## LOC100911365, Parkinson disease 7 domain containing 1 (Predicted), isoform CRA_a in Rattus norvegicus

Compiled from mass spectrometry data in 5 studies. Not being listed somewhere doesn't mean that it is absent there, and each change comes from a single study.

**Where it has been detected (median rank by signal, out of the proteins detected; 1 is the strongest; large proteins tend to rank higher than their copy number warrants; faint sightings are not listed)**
oligodendrocyte precursor cells | rank 1200 of 3400 (1 study)
PC12 cells | rank 1500 of 3600 (1 study)
brain | rank 1900 of 3300 (1 study)
neurointermediate lobe of pituitary | rank 4000 of 7000 (1 study)
heart primordium | rank 4500 of 7200 (1 study)
primitive heart tube | rank 5000 of 7100 (1 study)